## TurboID proximity labelling around complex I subunit NDUFA9 in mitochondria of human cultured cells

NDUFA9 is an accessory subunit of respiratory complex I (NADH:ubiquinone oxidoreductase) that sits at the junction of the matrix and membrane arms. Human cultured cells expressed NDUFA9 fused to the TurboID biotin ligase, alongside an empty expression vector and DMSO vehicle. Mitochondria were isolated, and biotinylated proteins were captured on streptavidin and compared with cells expressing TurboID targeted to the mitochondrial matrix by a targeting sequence alone.

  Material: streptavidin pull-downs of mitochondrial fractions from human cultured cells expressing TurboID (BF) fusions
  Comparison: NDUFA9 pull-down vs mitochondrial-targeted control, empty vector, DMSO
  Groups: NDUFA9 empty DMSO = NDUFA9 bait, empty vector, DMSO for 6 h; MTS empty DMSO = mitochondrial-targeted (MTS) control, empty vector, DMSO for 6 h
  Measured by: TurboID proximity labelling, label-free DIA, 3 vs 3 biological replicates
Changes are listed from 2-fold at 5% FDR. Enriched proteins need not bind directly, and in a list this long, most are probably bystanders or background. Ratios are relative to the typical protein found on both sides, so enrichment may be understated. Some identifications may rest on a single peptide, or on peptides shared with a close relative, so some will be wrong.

Of 2790 proteins tested, 224 were enriched.

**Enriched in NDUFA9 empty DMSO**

| symbol | protein name | fold | replicates agreeing |
| --- | --- | --- | --- |
| NDUFA9 | NADH dehydrogenase [ubiquinone] 1 alpha subcomplex subunit 9, mitochondrial | 13× | 3/3 |
| PARL | Presenilin-associated rhomboid-like protein, mitochondrial | 12× | 3/3 |
| DYNLT1 | Dynein light chain Tctex-type 1 | 9.1× | 3/3 |
| COX18 | Cytochrome c oxidase assembly protein COX18, mitochondrial | 8.1× | 3/3 |
| NDUFB6 | NADH dehydrogenase [ubiquinone] 1 beta subcomplex subunit 6 | 7.4× | 3/3 |
| GHITM | Growth hormone-inducible transmembrane protein | 7.2× | 3/3 |
| SURF1 | Surfeit locus protein 1 | 7.1× | 3/3 |
| UQCRC2 | Cytochrome b-c1 complex subunit 2, mitochondrial | 7× | 3/3 |
| NDUFB3 | NADH dehydrogenase [ubiquinone] 1 beta subcomplex subunit 3 | 6.9× | 3/3 |
| SDHAF4 | Succinate dehydrogenase assembly factor 4, mitochondrial | 6.7× | 3/3 |
| MAIP1 | m-AAA protease-interacting protein 1, mitochondrial | 6.5× | 3/3 |
| COX7C | Cytochrome c oxidase subunit 7C, mitochondrial | 6.5× | 3/3 |
| NDUFB10 | NADH dehydrogenase [ubiquinone] 1 beta subcomplex subunit 10 | 6.5× | 3/3 |
| NDUFB5 | NADH dehydrogenase [ubiquinone] 1 beta subcomplex subunit 5, mitochondrial | 6.2× | 3/3 |
| HSPD1 | 60 kDa heat shock protein, mitochondrial | 6.2× | 3/3 |
| NDUFB1 | NADH dehydrogenase [ubiquinone] 1 beta subcomplex subunit 1 | 6.1× | 3/3 |
| NDUFB11 | NADH dehydrogenase [ubiquinone] 1 beta subcomplex subunit 11, mitochondrial | 6× | 3/3 |
| NDUFB2 | NADH dehydrogenase [ubiquinone] 1 beta subcomplex subunit 2, mitochondrial | 6× | 3/3 |
| DMAC2 | Distal membrane-arm assembly complex protein 2 | 5.9× | 3/3 |
| NDUFB4 | NADH dehydrogenase [ubiquinone] 1 beta subcomplex subunit 4 | 5.9× | 3/3 |
| PHB1 | Prohibitin 1 | 5.9× | 3/3 |
| NDUFB7 | NADH dehydrogenase [ubiquinone] 1 beta subcomplex subunit 7 | 5.7× | 3/3 |
| COX7A2L | Cytochrome c oxidase subunit 7A2-like, mitochondrial | 5.6× | 3/3 |
| TIMM21 | Mitochondrial import inner membrane translocase subunit Tim21 | 5.6× | 3/3 |
| PHB2 | Prohibitin-2 | 5.6× | 3/3 |
| HSPE1 | 10 kDa heat shock protein, mitochondrial | 5.5× | 3/3 |
| NDUFB8 | NADH dehydrogenase [ubiquinone] 1 beta subcomplex subunit 8, mitochondrial | 5.3× | 3/3 |
| MT-ND4 | NADH-ubiquinone oxidoreductase chain 4 | 5.3× | 3/3 |
| COA3 | Cytochrome c oxidase assembly factor 3 homolog, mitochondrial | 5.3× | 3/3 |
| UQCRB | Cytochrome b-c1 complex subunit 7 | 5.2× | 3/3 |
| SLC25A4 | ADP/ATP translocase 1 | 5.1× | 3/3 |
| C3orf33 | Protein C3orf33 | 5.1× | 3/3 |
| SCO1 | Protein SCO1 homolog, mitochondrial | 4.8× | 3/3 |
| NDUFB9 | NADH dehydrogenase [ubiquinone] 1 beta subcomplex subunit 9 | 4.8× | 3/3 |
| COX11 | Cytochrome c oxidase assembly protein COX11, mitochondrial | 4.8× | 3/3 |
| SLC25A15 | Mitochondrial ornithine transporter 1 | 4.7× | 3/3 |
| ARL8A | ADP-ribosylation factor-like protein 8A | 4.6× | 3/3 |
| SLC25A6 | ADP/ATP translocase 3 | 4.5× | 3/3 |
| LETMD1 | LETM1 domain-containing protein 1 | 4.5× | 3/3 |
| PGS1 | CDP-diacylglycerol--glycerol-3-phosphate 3-phosphatidyltransferase, mitochondrial | 4.5× | 3/3 |
| TMEM186 | Transmembrane protein 186 | 4.4× | 3/3 |
| FAM162A | Protein FAM162A | 4.4× | 3/3 |
| SLC25A40 | Mitochondrial glutathione transporter SLC25A40 | 4.2× | 3/3 |
| NDUFAF4 | NADH dehydrogenase [ubiquinone] 1 alpha subcomplex assembly factor 4 | 4.1× | 3/3 |
| SDHD | Succinate dehydrogenase [ubiquinone] cytochrome b small subunit, mitochondrial | 4× | 3/3 |
| H2AC11/H2AC7/H2AC20/… | Histone H2A type 1 | 3.9× | 3/3 |
| FAM210A | Protein FAM210A | 3.8× | 3/3 |
| ATPSCKMT | ATP synthase subunit C lysine N-methyltransferase | 3.8× | 3/3 |
| SDR39U1 | Epimerase family protein SDR39U1 | 3.6× | 3/3 |
| GCAT | 2-amino-3-ketobutyrate coenzyme A ligase, mitochondrial | 3.6× | 2/2 |
| SLC25A30 | Kidney mitochondrial carrier protein 1 | 3.6× | 3/3 |
| ATAD3A | ATPase family AAA domain-containing protein 3A | 3.5× | 3/3 |
| GLIPR2 | Golgi-associated plant pathogenesis-related protein 1 | 3.5× | 3/3 |
| PPIB | Peptidyl-prolyl cis-trans isomerase B | 3.5× | 3/3 |
| UQCC1 | Ubiquinol-cytochrome c reductase complex assembly factor 1 | 3.5× | 3/3 |
| MRS2 | Magnesium transporter MRS2 homolog, mitochondrial | 3.4× | 3/3 |
| TIMMDC1 | Complex I assembly factor TIMMDC1, mitochondrial | 3.4× | 3/3 |
| COX6C | Cytochrome c oxidase subunit 6C | 3.4× | 3/3 |
| LGALS3BP | Galectin-3-binding protein | 3.3× | 3/3 |
| ALDH1L2 | Mitochondrial 10-formyltetrahydrofolate dehydrogenase | 3.3× | 3/3 |
| SLC25A5 | ADP/ATP translocase 2 | 3.3× | 3/3 |
| NDUFS5 | NADH dehydrogenase [ubiquinone] iron-sulfur protein 5 | 3.3× | 3/3 |
| SLC25A19 | Mitochondrial thiamine pyrophosphate carrier | 3.3× | 3/3 |
| TMEM65 | Transmembrane protein 65 | 3.3× | 3/3 |
| COQ6 | Ubiquinone biosynthesis monooxygenase COQ6, mitochondrial | 3.3× | 3/3 |
| PNKD | Probable thioesterase PNKD | 3.2× | 3/3 |
| MT-ND5 | NADH-ubiquinone oxidoreductase chain 5 | 3.1× | 3/3 |
| TMEM70 | Transmembrane protein 70, mitochondrial | 3.1× | 3/3 |
| COQ5 | 2-methoxy-6-polyprenyl-1,4-benzoquinol methylase, mitochondrial | 3.1× | 3/3 |
| MRI1 | Methylthioribose-1-phosphate isomerase | 3× | 3/3 |
| NDUFS7 | NADH dehydrogenase [ubiquinone] iron-sulfur protein 7, mitochondrial | 3× | 3/3 |
| ECSIT | Evolutionarily conserved signaling intermediate in Toll pathway, mitochondrial | 3× | 3/3 |
| TIMM50 | Mitochondrial import inner membrane translocase subunit TIM50 | 2.9× | 3/3 |
| LDHA | L-lactate dehydrogenase A chain | 2.9× | 3/3 |
| NAMPT | Nicotinamide phosphoribosyltransferase | 2.9× | 3/3 |
| OTUB1 | Ubiquitin thioesterase OTUB1 | 2.9× | 3/3 |
| PNPLA6 | Patatin-like phospholipase domain-containing protein 6 | 2.9× | 3/3 |
| TMEM126B | Complex I assembly factor TMEM126B, mitochondrial | 2.9× | 3/3 |
| BLVRA | Biliverdin reductase A | 2.9× | 3/3 |
| PGAP4 | GPI-N-acetylgalactosamine transferase PGAP4 | 2.8× | 3/3 |
| DNAJA3 | DnaJ homolog subfamily A member 3, mitochondrial | 2.8× | 3/3 |
| TIMM23 | Mitochondrial import inner membrane translocase subunit Tim23 | 2.8× | 3/3 |
| HAX1 | HCLS1-associated protein X-1 | 2.7× | 3/3 |
| TFRC | Transferrin receptor protein 1 | 2.7× | 3/3 |
| OXA1L | Mitochondrial inner membrane protein OXA1L | 2.7× | 3/3 |
| SLC18B1 | MFS-type transporter SLC18B1 | 2.7× | 2/2 |
| CHPT1 | Cholinephosphotransferase 1 | 2.7× | 3/3 |
| PRDX6 | Peroxiredoxin-6 | 2.7× | 3/3 |
| NDUFA13 | NADH dehydrogenase [ubiquinone] 1 alpha subcomplex subunit 13 | 2.7× | 3/3 |
| ELOVL1 | Very long chain fatty acid elongase 1 | 2.7× | 3/3 |
| ENO1 | Alpha-enolase | 2.7× | 3/3 |
| SLC25A10 | Mitochondrial dicarboxylate carrier | 2.6× | 3/3 |
| LDHB | L-lactate dehydrogenase B chain | 2.6× | 3/3 |
| MTHFD1 | C-1-tetrahydrofolate synthase, cytoplasmic | 2.6× | 3/3 |
| RAB8A | Ras-related protein Rab-8A | 2.6× | 3/3 |
| REPIN1 | DNA-binding protein REPIN1 | 2.6× | 3/3 |
| EIF2B1 | Translation initiation factor eIF2B subunit alpha | 2.6× | 3/3 |
| RAB2A | Ras-related protein Rab-2A | 2.6× | 3/3 |
| ASNS | Asparagine synthetase [glutamine-hydrolyzing] | 2.6× | 3/3 |
| ATAD3B | ATPase family AAA domain-containing protein 3B | 2.6× | 3/3 |
| YIPF5 | Protein YIPF5 | 2.6× | 3/3 |
| ABCB10 | ATP-binding cassette sub-family B member 10, mitochondrial | 2.6× | 3/3 |
| HMGN2 | Non-histone chromosomal protein HMG-17 | 2.6× | 3/3 |
| RAB10 | Ras-related protein Rab-10 | 2.6× | 3/3 |
| MSMO1 | Methylsterol monooxygenase 1 | 2.6× | 3/3 |
| NDUFAF3 | NADH dehydrogenase [ubiquinone] 1 alpha subcomplex assembly factor 3 | 2.5× | 3/3 |
| FADS2 | Acyl-CoA 6-desaturase | 2.5× | 3/3 |
| OPA1 | Dynamin-like GTPase OPA1, mitochondrial | 2.5× | 3/3 |
| MT-CO2 | Cytochrome c oxidase subunit 2 | 2.5× | 3/3 |
| NDUFAF1 | Complex I intermediate-associated protein 30, mitochondrial | 2.5× | 3/3 |
| ZMPSTE24 | CAAX prenyl protease 1 homolog | 2.5× | 3/3 |
| PSMD3 | 26S proteasome non-ATPase regulatory subunit 3 | 2.5× | 3/3 |
| TRABD | TraB domain-containing protein | 2.5× | 3/3 |
| COPG1 | Coatomer subunit gamma-1 | 2.5× | 3/3 |
| ACAD9 | Complex I assembly factor ACAD9, mitochondrial | 2.5× | 3/3 |
| PKM | Pyruvate kinase PKM | 2.4× | 3/3 |
| SIRT3 | NAD-dependent protein deacetylase sirtuin-3, mitochondrial | 2.4× | 3/3 |
| NUDT4B/NUDT4 | Diphosphoinositol polyphosphate phosphohydrolase NUDT4B | 2.4× | 3/3 |
| UBAC2 | Ubiquitin-associated domain-containing protein 2 | 2.4× | 3/3 |
| COX4I1 | Cytochrome c oxidase subunit 4 isoform 1, mitochondrial | 2.4× | 3/3 |
| C8orf82 | UPF0598 protein C8orf82 | 2.4× | 3/3 |
| MLF2 | Myeloid leukemia factor 2 | 2.4× | 3/3 |
| SLC35E1 | Solute carrier family 35 member E1 | 2.4× | 3/3 |
| SQOR | Sulfide:quinone oxidoreductase, mitochondrial | 2.4× | 3/3 |
| ARL8B | ADP-ribosylation factor-like protein 8B | 2.4× | 3/3 |
| HPS6 | BLOC-2 complex member HPS6 | 2.4× | 3/3 |
| RAB7A | Ras-related protein Rab-7a | 2.4× | 3/3 |
| NSDHL | Sterol-4-alpha-carboxylate 3-dehydrogenase, decarboxylating | 2.4× | 3/3 |
| GCLM | Glutamate--cysteine ligase regulatory subunit | 2.4× | 3/3 |
| SLC25A3 | Solute carrier family 25 member 3 | 2.4× | 3/3 |
| RTL8C/RTL8A | Retrotransposon Gag-like protein 8C | 2.4× | 3/3 |
| CHORDC1 | Cysteine and histidine-rich domain-containing protein 1 | 2.4× | 3/3 |
| UBE2N/UBE2NL | Ubiquitin-conjugating enzyme E2 N | 2.4× | 3/3 |
| SDHC | Succinate dehydrogenase cytochrome b560 subunit, mitochondrial | 2.4× | 3/3 |
| FKBP4 | Peptidyl-prolyl cis-trans isomerase FKBP4 | 2.4× | 3/3 |
| IMMT | MICOS complex subunit MIC60 | 2.3× | 3/3 |
| ACTBL2 | Beta-actin-like protein 2 | 2.3× | 3/3 |
| NUDC | Nuclear migration protein nudC | 2.3× | 3/3 |
| TXNRD2 | Thioredoxin reductase 2, mitochondrial | 2.3× | 2/2 |
| RBFOX1/RBFOX2 | RNA binding protein fox-1 homolog 1 | 2.3× | 3/3 |
| NPEPPS | Puromycin-sensitive aminopeptidase | 2.3× | 3/3 |
| MAT2A | S-adenosylmethionine synthase isoform type-2 | 2.3× | 3/3 |
| TLCD3A | TLC domain-containing protein 3A | 2.3× | 3/3 |
| DHFR | Dihydrofolate reductase | 2.3× | 3/3 |
| SLC25A22 | Mitochondrial glutamate carrier 1 | 2.3× | 3/3 |
| ANP32A | Acidic leucine-rich nuclear phosphoprotein 32 family member A | 2.3× | 3/3 |
| SLC25A46 | Mitochondrial outer membrane protein SLC25A46 | 2.3× | 2/2 |
| NDUFC2 | NADH dehydrogenase [ubiquinone] 1 subunit C2 | 2.3× | 3/3 |
| MTFP1 | Mitochondrial fission process protein 1 | 2.3× | 3/3 |
| SLC25A20 | Mitochondrial carnitine/acylcarnitine carrier protein | 2.3× | 3/3 |
| SLC35B2 | Adenosine 3'-phospho 5'-phosphosulfate transporter 1 | 2.3× | 3/3 |
| EPPK1 | Epiplakin | 2.2× | 3/3 |
| NDUFA10 | NADH dehydrogenase [ubiquinone] 1 alpha subcomplex subunit 10, mitochondrial | 2.2× | 3/3 |
| SDHB | Succinate dehydrogenase [ubiquinone] iron-sulfur subunit, mitochondrial | 2.2× | 3/3 |
| TMEM11 | Transmembrane protein 11, mitochondrial | 2.2× | 3/3 |
| TMEM126A | Transmembrane protein 126A | 2.2× | 3/3 |
| HPF1 | Histone PARylation factor 1 | 2.2× | 3/3 |
| HYOU1 | Hypoxia up-regulated protein 1 | 2.2× | 3/3 |
| PURA | Transcriptional activator protein Pur-alpha | 2.2× | 3/3 |
| RAN | GTP-binding nuclear protein Ran | 2.2× | 3/3 |
| NDUFA5 | NADH dehydrogenase [ubiquinone] 1 alpha subcomplex subunit 5 | 2.2× | 3/3 |
| SLC25A33 | Solute carrier family 25 member 33 | 2.2× | 3/3 |
| RAB1B | Ras-related protein Rab-1B | 2.2× | 3/3 |
| MT-ATP8 | ATP synthase F(0) complex subunit 8 | 2.2× | 3/3 |
| SFXN1 | Sideroflexin-1 | 2.2× | 3/3 |
| MTCH1 | Mitochondrial carrier homolog 1 | 2.2× | 3/3 |
| RAB18 | Ras-related protein Rab-18 | 2.2× | 3/3 |
| SAMM50 | Sorting and assembly machinery component 50 homolog | 2.2× | 3/3 |
| AFG3L2 | Mitochondrial inner membrane m-AAA protease component AFG3L2 | 2.2× | 3/3 |
| UQCRC1 | Cytochrome b-c1 complex subunit 1, mitochondrial | 2.2× | 3/3 |
| SLC25A11 | Mitochondrial 2-oxoglutarate/malate carrier protein | 2.2× | 3/3 |
| UBIAD1 | UbiA prenyltransferase domain-containing protein 1 | 2.2× | 3/3 |
| PPOX | Protoporphyrinogen oxidase | 2.2× | 3/3 |
| RPL13A | Large ribosomal subunit protein uL13 | 2.2× | 3/3 |
| ACAA2 | 3-ketoacyl-CoA thiolase, mitochondrial | 2.1× | 3/3 |
| MTX1 | Metaxin-1 | 2.1× | 3/3 |
| TUFM | Elongation factor Tu, mitochondrial | 2.1× | 3/3 |
| SAR1A | Small COPII coat GTPase SAR1A | 2.1× | 3/3 |
| PSMD4 | 26S proteasome non-ATPase regulatory subunit 4 | 2.1× | 3/3 |
| TUBA4A | Tubulin alpha-4A chain | 2.1× | 3/3 |
| NEU1 | Sialidase-1 | 2.1× | 3/3 |
| RAB6A | Ras-related protein Rab-6A | 2.1× | 3/3 |
| CHCHD3 | MICOS complex subunit MIC19 | 2.1× | 3/3 |
| ACSS1 | Acetyl-coenzyme A synthetase 2-like, mitochondrial | 2.1× | 3/3 |
| KRT19 | Keratin, type I cytoskeletal 19 | 2.1× | 3/3 |
| CDKN2A | Tumor suppressor ARF | 2.1× | 3/3 |
| SCAMP3 | Secretory carrier-associated membrane protein 3 | 2.1× | 3/3 |
| NDUFA8 | NADH dehydrogenase [ubiquinone] 1 alpha subcomplex subunit 8 | 2.1× | 3/3 |
| RAB33B | Ras-related protein Rab-33B | 2.1× | 3/3 |
| LLPH | Protein LLP homolog | 2.1× | 3/3 |
| HMGCL | Hydroxymethylglutaryl-CoA lyase, mitochondrial | 2.1× | 3/3 |
| YME1L1 | ATP-dependent zinc metalloprotease YME1L1 | 2.1× | 3/3 |
| RAP2B | Ras-related protein Rap-2b | 2.1× | 3/3 |
| MT-ND1 | NADH-ubiquinone oxidoreductase chain 1 | 2.1× | 3/3 |
| SLC25A1 | Tricarboxylate transport protein, mitochondrial | 2.1× | 3/3 |
| RPTOR | Regulatory-associated protein of mTOR | 2.1× | 3/3 |
| SLC27A4 | Long-chain fatty acid transport protein 4 | 2.1× | 3/3 |
| RAB6B | Ras-related protein Rab-6B | 2.1× | 3/3 |
| CHEK1 | Serine/threonine-protein kinase Chk1 | 2.1× | 2/2 |
| CBS | Cystathionine beta-synthase | 2.1× | 3/3 |
| DCAKD | Dephospho-CoA kinase domain-containing protein | 2× | 3/3 |
| MPST | 3-mercaptopyruvate sulfurtransferase | 2× | 3/3 |
| YARS1 | Tyrosine--tRNA ligase, cytoplasmic | 2× | 3/3 |
| SPCS3 | Signal peptidase complex subunit 3 | 2× | 3/3 |
| WARS1 | Tryptophan--tRNA ligase, cytoplasmic | 2× | 3/3 |
| RAB11A/RAB11B | Ras-related protein Rab-11A | 2× | 3/3 |
| ATP5MG | ATP synthase F(0) complex subunit g, mitochondrial | 2× | 3/3 |
| EEF1A1 | Elongation factor 1-alpha 1 | 2× | 3/3 |
| CDK1 | Cyclin-dependent kinase 1 | 2× | 3/3 |
| TMT1B | Thiol S-methyltransferase TMT1B | 2× | 3/3 |
| PRPS1 | Ribose-phosphate pyrophosphokinase 1 | 2× | 3/3 |
| PIGT | GPI-anchor transamidase component PIGT | 2× | 3/3 |
| RPL3 | Large ribosomal subunit protein uL3 | 2× | 3/3 |
| HSP90AB1 | Heat shock protein HSP 90-beta | 2× | 3/3 |

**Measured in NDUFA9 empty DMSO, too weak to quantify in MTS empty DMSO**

| gene name | name | replicates detected |
| --- | --- | --- |
| DERL1 | Derlin-1 | 3/3 |
| SLC25A16 | Solute carrier family 25 member 16 | 3/3 |
| NUDCD2 | NudC domain-containing protein 2 | 3/3 |
| EIF2B3 | Translation initiation factor eIF2B subunit gamma | 3/3 |
| SETD9 | SET domain-containing protein 9 | 3/3 |
| B3GALT6 | Beta-1,3-galactosyltransferase 6 | 3/3 |
| AGPAT1 | 1-acyl-sn-glycerol-3-phosphate acyltransferase alpha | 3/3 |
| FDPS | Farnesyl pyrophosphate synthase | 3/3 |
| DHX40 | Probable ATP-dependent RNA helicase DHX40 | 3/3 |
| GPR89A/GPR89B | Golgi pH regulator A | 3/3 |

Many accessory subunits of the complex I membrane arm (NDUFB1–NDUFB8, NDUFB10 and NDUFB11), together with the assembly factor DMAC2, are enriched. Cytochrome c oxidase assembly proteins (SURF1, COX18), prohibitins and the protease PARL also appear, consistent with an inner-membrane neighbourhood. The matrix-targeted control does not distinguish this bait from other inner-membrane proteins, so part of the enrichment reflects membrane location generally.